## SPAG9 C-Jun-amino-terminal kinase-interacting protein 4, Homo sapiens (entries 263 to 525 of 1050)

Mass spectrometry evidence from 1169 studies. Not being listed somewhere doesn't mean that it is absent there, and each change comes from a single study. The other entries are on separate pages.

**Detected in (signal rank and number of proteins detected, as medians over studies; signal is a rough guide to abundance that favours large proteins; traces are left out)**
  RD cells: #1600 of 7700 (2 studies, 1500 to 1800)
  brain microvascular endothelial cells: #1300 of 4900 (5 studies, 1100 to 1900)
  bone marrow mesenchymal stromal cells: #1300 of 4800 (2 studies, 960 to 1600)
  cholangiocytes: #1600 of 7500 (1 study)
  fibroblasts: #1400 of 5700 (6 studies, 380 to 2800)
  spleen: #1100 of 3200 (1 study)
  HepAD38 cells: #1300 of 4400 (1 study)
  SK-MEL-239 cells: #1300 of 4700 (1 study)
  BJ fibroblasts: #940 of 2500 (1 study)
  iPSC-derived cortical neurons: #1400 of 5500 (2 studies, 960 to 1800)
  pancreatic stellate cells: #1200 of 4200 (1 study)
  THP-1 cells (Homo sapiens with Mycobacterium marinum): #1100 of 3100 (1 study)
  enteroids: #1500 of 6300 (1 study)
  CD8+ CAR-T cells: #1500 of 6400 (1 study)
  intestinal organoid monolayers (Homo sapiens with microbial community): #1500 of 6300 (1 study)
  SW620 cells: #1600 of 6700 (4 studies, 1500 to 2800)
  H226 cells: #1100 of 3100 (1 study)
  PL-21 cells: #1500 of 5700 (1 study)
  HaCaT cells: #1500 of 5800 (5 studies, 360 to 2100)
  U1 cells (Homo sapiens with Human immunodeficiency virus 1): #1600 of 6400 (1 study)
  melanoma: #1700 of 7300 (3 studies, 1400 to 2400)
  colorectal cancer organoids: #1500 of 6200 (3 studies, 1200 to 2700)
  SUIT-2 cells: #940 of 2300 (2 studies, 890 to 990)
  microglia: #1700 of 7200 (1 study)
  pancreatic islets: #1300 of 4700 (3 studies, 1100 to 2500)
  cortical organoids: #1400 of 4900 (3 studies, 320 to 2000)
  gingival fibroblasts (Homo sapiens with Human alphaherpesvirus 1): #1400 of 5200 (1 study)
  KCNR cells: #1800 of 8700 (1 study)
  HPDE cells: #1000 of 2500 (1 study)
  SNU-387 cells: #1600 of 6300 (2 studies, 1400 to 1700)
  A431/CCKBR cells: #1200 of 3500 (1 study)
  MCF-7 cells: #1500 of 5600 (24 studies, middle half 1100 to 2300)
  IGROV1 cells: #1400 of 5200 (1 study)
  UPMM3 cells: #1100 of 3200 (1 study)
  pericytes: #1600 of 6500 (1 study)
  cultured adipocytes: #1600 of 6000 (1 study)
  head and neck squamous cell carcinoma tumor: #1900 of 9200 (1 study)
  gastric cancer cell lines: #1700 of 7500 (1 study)
  MDA-MB-468 cells: #1600 of 6200 (4 studies, 1200 to 1800)
  SK-N-BE(2) cells: #1600 of 6600 (2 studies, 950 to 2300)
  U2OS cells: #1500 of 5200 (18 studies, middle half 1100 to 1900)
  K562 cells: #1600 of 6000 (22 studies, middle half 1000 to 2000)
  pancreatic duct-like organoids: #1500 of 5200 (2 studies, 1200 to 1700)
  ES-2 cells: #1400 of 4800 (1 study)
  CHLA-266 cells: #1100 of 2700 (1 study)
  MCF10A cells: #1600 of 6300 (7 studies, 1400 to 2400)
  UT-7 cells: #1600 of 5900 (1 study)
  ML-2 cells: #1600 of 5800 (1 study)
  RT-112 cells: #1000 of 2600 (1 study)
  brown adipocytes: #1100 of 3100 (1 study)
  WM239A cells: #1700 of 7200 (1 study)
  HPAF-II cells: #1100 of 2700 (3 studies, 1000 to 1500)
  dermal fibroblasts: #1500 of 5300 (10 studies, middle half 1200 to 1900)
  colon goblet cells: #1700 of 6800 (1 study)
  Huh7 cells (Homo sapiens with SARS coronavirus): #1700 of 6500 (1 study)
  OCI-AML2 cells: #1600 of 6100 (1 study)
  MOLT-4 cells: #1600 of 5600 (2 studies, 1400 to 1700)
  OMM2.5 cells: #1200 of 3400 (1 study)
  NB4 cells: #1600 of 6000 (1 study)
  HL-60 cells: #1600 of 5800 (2 studies, 1000 to 2100)
  prostate cancer cells: #1800 of 7100 (3 studies, 1200 to 3500)
  SCC61 cells: #1200 of 3300 (1 study)
  meningioma: #970 of 2100 (1 study)
  MCF7-TR cells: #1200 of 3100 (1 study)
  WaGa cells (Homo sapiens with Merkel cell polyomavirus): #1400 of 4200 (1 study)
  HFF-1 cells: #1500 of 5400 (3 studies, 1200 to 2100)
  aortic smooth muscle cells: #1500 of 5300 (1 study)
  HEK293 Flp-In cells: #1900 of 8400 (1 study)
  skeletal muscle fibers: #1100 of 2800 (2 studies, 940 to 1300)
  NCI-H660 cells: #2000 of 9500 (1 study)
  RCC4 cells: #1700 of 6300 (1 study)
  neuroepithelial stem cells: #1200 of 3200 (1 study)
  LM3 cells: #1500 of 5300 (1 study)
  BT12 cells: #1000 of 2400 (1 study)
  iPSC-derived microglia: #1800 of 6700 (2 studies, 960 to 2500)
  HAP1 cells: #1800 of 7100 (11 studies, middle half 1100 to 2700)
  carotid atherosclerotic plaque: #1400 of 4400 (1 study)
  PLB-985 cells: #1600 of 5900 (1 study)
  THP-1 cells (Homo sapiens with Semliki Forest virus): #1500 of 4900 (1 study)
  Flp-In 293 cells: #1900 of 7700 (1 study)
  T47D cells: #1500 of 4800 (7 studies, 670 to 2300)
  lymphoma cell lines: #2100 of 9100 (1 study)
  breast cell lines: #1000 of 2300 (1 study)
  brain: #1500 of 5100 (3 studies, 1100 to 1700)
  diffuse intrinsic pontine glioma cells: #1100 of 2600 (1 study)
  SiHa cells (Homo sapiens with Human papillomavirus type 16): #1400 of 3900 (1 study)
  HEK293A cells: #1400 of 4400 (1 study)
  kidney: #1400 of 4200 (4 studies, 1000 to 1600)
  Capan-2 cells: #1300 of 3700 (2 studies, 1200 to 1400)
  UPMM2 cells: #1200 of 3000 (1 study)
  H4 neuroglioma cells: #1300 of 3500 (1 study)
  PeTa cells: #1300 of 3700 (1 study)
  SK-HEP-1 cells: #1300 of 3600 (1 study)
  dorsolateral prefrontal cortex: #1200 of 2800 (1 study)
  HT-1080 cells: #1600 of 5000 (5 studies, 1100 to 2800)
  Mast97 cells: #2000 of 8700 (1 study)
  KG-1a cells: #1700 of 6000 (1 study)
  N/TERT keratinocytes: #1500 of 4700 (1 study)
  heart left ventricle: #1800 of 6800 (2 studies, 920 to 2700)
  D283 Med cells: #2100 of 9600 (1 study)
  choroid plexus organoids: #1700 of 6300 (1 study)
  RKO cells: #1600 of 5600 (8 studies, middle half 1500 to 1700)
  THP-1 cells: #1500 of 4600 (18 studies, middle half 1200 to 1700)
  SET-2 cells: #1700 of 5900 (1 study)
  HUVEC: #1700 of 6300 (6 studies, 900 to 2900)
  muscle-tendon tissue: #1200 of 3000 (1 study)
  T24 cells: #1700 of 5700 (3 studies, 280 to 2200)
  myospheres: #1100 of 2500 (1 study)
  Huh7 cells: #1900 of 7300 (10 studies, middle half 1300 to 2900)
  LNCaP AI cells: #1800 of 6700 (1 study)
  exocrine pancreas: #1700 of 5800 (2 studies)
  HMy2.C1R cells: #2000 of 7700 (1 study)
  SNU-475 cells: #710 of 1000 (1 study)
  NCI-H838 cells: #1300 of 3100 (1 study)
  tumor interstitial fluid: #1100 of 2200 (1 study)
  colon submucosa/wall: #1200 of 3000 (1 study)
  HT-29 cells: #1900 of 7500 (5 studies, 430 to 3100)
  QH cells: #1300 of 3500 (1 study)
  seminal vesicle: #960 of 1800 (1 study)
  EBC-1 cells: #1600 of 5000 (2 studies, 1200 to 2000)
  colon: #1500 of 4400 (6 studies, 1100 to 2700)
  EOL-1 cells: #1700 of 5900 (1 study)
  CaOV3 cells: #1600 of 5000 (1 study)
  BT-474 cells: #1700 of 5800 (4 studies, 1300 to 2200)
  22Rv1 cells: #1600 of 5100 (7 studies, 1100 to 3000)
  CFPAC-1 cells: #1100 of 2200 (2 studies, 940 to 1200)
  differentiated neurons: #1300 of 3200 (1 study)
  OE33 cells: #1500 of 4600 (2 studies, 1500 to 1600)
  Huh7 cells (Homo sapiens with Severe acute respiratory syndrome coronavirus 2): #1800 of 5900 (2 studies, 1700 to 1800)
  prostate: #1600 of 4700 (2 studies, 700 to 2400)
  soleus muscle: #1600 of 4700 (2 studies, 800 to 2300)
  SK-MEL-2 cells: #1900 of 6600 (1 study)
  MRC-5 cells: #1400 of 3500 (1 study)
  RPE1 cells: #1400 of 3800 (4 studies, 1000 to 1700)
  monocyte-derived macrophages: #1500 of 4300 (9 studies, middle half 1300 to 1900)
  DKFZ-BT66 cells: #1800 of 5700 (1 study)
  myoblasts: #1200 of 2700 (2 studies, 1000 to 1400)
  Purkinje cells: #1400 of 3400 (1 study)
  SW1710 cells: #1200 of 2500 (1 study)
  metastatic pancreatic ductal adenocarcinoma tumor: #2000 of 7000 (1 study)
  craniopharyngioma: #1700 of 5300 (1 study)
  ME-1 cells: #1800 of 5800 (1 study)
  SW48 cells: #1400 of 3400 (1 study)
  exocrine pancreas parenchyma: #1800 of 5900 (1 study)
  H441 cells: #2100 of 7700 (2 studies, 1900 to 2300)
  adipose tissue mast cells: #1300 of 3000 (1 study)
  embryonic stem cells: #2000 of 7200 (5 studies, 840 to 3300)
  bone marrow plasma cells: #1700 of 4900 (2 studies, 1500 to 1800)
  OMM2.3 cells: #1400 of 3300 (1 study)
  SW1463 cells: #2200 of 8600 (1 study)
  keratinocytes: #1500 of 4100 (6 studies, 1100 to 1800)
  nasal mucosa: #1500 of 4000 (1 study)
  Burkitt lymphoma tumor: #1700 of 4900 (1 study)
  ACH-3P cells: #1200 of 2600 (1 study)
  imBMEP-A cells: #1400 of 3500 (1 study)
  left atrium: #1800 of 5300 (1 study)
  AsPC-1 cells: #1500 of 4000 (3 studies, 880 to 1800)
  ileum: #1400 of 3500 (1 study)
  PL45 cells: #1200 of 2500 (1 study)
  granulosa cells: #1500 of 4000 (4 studies, 1300 to 2300)
  SIG-M5 cells: #1800 of 5800 (1 study)
  NCI-H1650 cells: #1400 of 3300 (1 study)
  MOLM-13 cells: #2100 of 7600 (2 studies, 1600 to 2700)
  HEL cells: #1800 of 5500 (1 study)
  sperm: #1600 of 4000 (7 studies, 660 to 2800)
  trophectoderm-like cells: #2300 of 8600 (1 study)
  aortic endothelial cells: #1900 of 6100 (2 studies, 960 to 2900)
  DU145 cells: #1900 of 6200 (2 studies, 1600 to 2200)
  thyroid gland: #1600 of 4100 (2 studies, 1500 to 1600)
  stem cell-derived cerebral organoids: #1800 of 5600 (1 study)
  OCI-AML5 cells: #1900 of 5900 (1 study)
  neural progenitor cells: #2000 of 6500 (4 studies, 1300 to 2800)
  hESC-derived organoids: #2100 of 7200 (1 study)
  iPSC-derived astrocytes: #2000 of 6800 (4 studies, 990 to 3400)
  MO3.13 cells: #1100 of 1800 (2 studies, 1000 to 1100)
  NCI-H2030 cells: #1900 of 5600 (2 studies, 1700 to 2000)
  143B cells: #1700 of 4500 (1 study)
  glioma stem cells: #2100 of 7000 (3 studies, 2100 to 2200)
  neural stem cells: #2300 of 8400 (2 studies, 1800 to 2700)
  SKM-1 cells: #1900 of 6000 (1 study)
  KG-1 cells: #1900 of 6000 (1 study)
  epithelial cells: #1300 of 2900 (1 study)
  NCM460 cells: #930 of 1300 (1 study)
  colon organoids: #1500 of 3300 (3 studies, 820 to 2100)
  DLD-1 cells: #1600 of 4200 (8 studies, middle half 1300 to 2200)
  SU.86.86 cells: #2300 of 7900 (1 study)
  stem cell-derived cardiomyocyte aggregates: #1600 of 4000 (1 study)
  SK-N-SH cells (Homo sapiens with Japanese encephalitis virus): #1400 of 3200 (1 study)
  HMC3 cells: #2300 of 8100 (2 studies, 1000 to 3600)
  prostate tumor orthograft (Homo sapiens with Mus musculus): #1400 of 3000 (1 study)
  peripheral blood mononuclear cells: #2000 of 6100 (4 studies, 860 to 2800)
  A2780 cells: #2200 of 7300 (3 studies, 1800 to 2400)
  tumor-associated macrophages: #1800 of 4700 (2 studies, 1600 to 1900)
  lung tumor: #1800 of 4700 (5 studies, 900 to 2600)
  SEM cells: #2300 of 8100 (1 study)
  Huh7 xenograft tumor (Homo sapiens with Mus musculus): #1700 of 4400 (1 study)
  AGS cells: #1900 of 5300 (3 studies, 1500 to 2100)
  OCI-AML3 cells: #1900 of 5100 (2 studies, 1700 to 2000)
  iPSC-derived cardioids: #1800 of 4600 (1 study)
  RPMI-8226 cells: #2100 of 6200 (2 studies, 1300 to 2900)
  MelJuSo cells: #1900 of 5000 (2 studies, 1700 to 2100)
  limbal epithelial stem cells: #1700 of 4100 (1 study)
  SK-N-SH cells (Homo sapiens with West Nile virus): #1500 of 3200 (1 study)
  mitral valve: #1400 of 3000 (1 study)
  mature monocyte-derived dendritic cells (Homo sapiens with human herpesvirus 2): #1600 of 3800 (1 study)
  liver endothelial cells: #2500 of 8400 (1 study)
  cerebral cortex: #2000 of 5500 (4 studies, 1400 to 3700)
  brain organoids (Homo sapiens with Oropouche virus): #1900 of 5200 (1 study)
  fibroblasts (Homo sapiens with Human betaherpesvirus 5): #2200 of 6900 (1 study)
  monocyte-derived mature dendritic cells: #1700 of 3900 (1 study)
  adipocytes: #1600 of 3700 (2 studies, 830 to 2500)
  LNCaP cells: #2100 of 6300 (4 studies, 950 to 3000)
  skin organoid epidermis: #2300 of 7100 (1 study)
  lymphoblastoid cells: #1600 of 3600 (2 studies, 1500 to 1700)
  monocyte-derived mature dendritic cells (Homo sapiens with Human alphaherpesvirus 1): #1700 of 3900 (1 study)
  SD-1 cells: #2100 of 5700 (1 study)
  HEL92.1.7 cells: #2100 of 5800 (1 study)
  skin: #1600 of 3600 (8 studies, middle half 1100 to 1700)
  H1792 cells: #1500 of 2900 (1 study)
  adrenal gland: #2300 of 6900 (2 studies, 1700 to 2900)
  Huh1 cells: #2100 of 5900 (2 studies, 820 to 3400)
  lung: #1600 of 3400 (9 studies, middle half 1100 to 2000)
  MV4-11 cells: #2200 of 6700 (5 studies, 1400 to 2700)
  NT2 cells: #2100 of 6100 (2 studies, 1500 to 2800)
  NCI-H1975 cells: #2000 of 5500 (2 studies, 730 to 3300)
  coronary artery endothelial cells: #1700 of 3900 (2 studies, 940 to 2500)
  HBEC3-KT cells: #1900 of 4600 (1 study)
  HFF-1 cells (Homo sapiens with Monkeypox virus): #1500 of 3000 (1 study)
  pelvis: #2000 of 5400 (1 study)
  monocyte-derived mature dendritic cells (Homo sapiens with Human alphaherpesvirus 2): #1700 of 3900 (1 study)
  bone marrow mesenchymal progenitor cells: #1600 of 3500 (1 study)
  neurons: #2100 of 5800 (1 study)
  AC16 cells: #2200 of 6500 (2 studies, 2000 to 2500)
  C-28/I2 cells: #1700 of 3800 (1 study)
  breast tumor: #1900 of 4900 (3 studies, 1800 to 2600)
  umbilical vein endothelial cells: #2100 of 5600 (4 studies, 1100 to 3200)
  cardiac fibroblasts: #1600 of 3200 (2 studies, 1400 to 1700)
  transplanted colon organoids: #1900 of 4700 (1 study)
  skin-derived mast cells: #1800 of 4100 (1 study)
  esophagus: #2100 of 5800 (3 studies, 1600 to 2500)
  HepG2 cells: #2200 of 6000 (20 studies, middle half 1400 to 2500)
  mature monocyte-derived dendritic cells (Homo sapiens with human herpesvirus 1): #1700 of 3800 (1 study)
  lung endothelial cells: #2600 of 8500 (1 study)
  SK-N-SH cells: #1600 of 3300 (1 study)
  glomerulus: #1200 of 1900 (1 study)
  LN-229 cells: #1500 of 2900 (1 study)
  Jurkat cells: #2300 of 6500 (12 studies, middle half 1900 to 2700)
  breast: #2300 of 6600 (2 studies, 1500 to 3100)
  kidney endothelial cells: #2600 of 8500 (1 study)
  olfactory neuroepithelial cells: #1500 of 2900 (1 study)
  H460 cells: #2300 of 6500 (1 study)
  cardiac endothelial cells: #2600 of 8400 (1 study)
  iPS cells: #2400 of 7100 (2 studies, 2300 to 2500)
  colorectal adenoma: #2100 of 5200 (2 studies, 1200 to 2900)
  stratum corneum: #1700 of 3500 (1 study)
  monocytes: #1700 of 3400 (2 studies, 1600 to 1800)
  VCaP cells: #2300 of 6300 (2 studies, 1500 to 3100)
  WM-266-4 cells: #1400 of 2500 (1 study)
  AML cells: #2200 of 5800 (4 studies, 890 to 3400)
  ovarian tumor: #2500 of 7300 (3 studies, 2000 to 3600)
  Hs 766T cells: #1400 of 2400 (2 studies)
  ChiPS4 cells: #1800 of 3900 (1 study)
  ReN-derived astrocytes: #1400 of 2300 (1 study)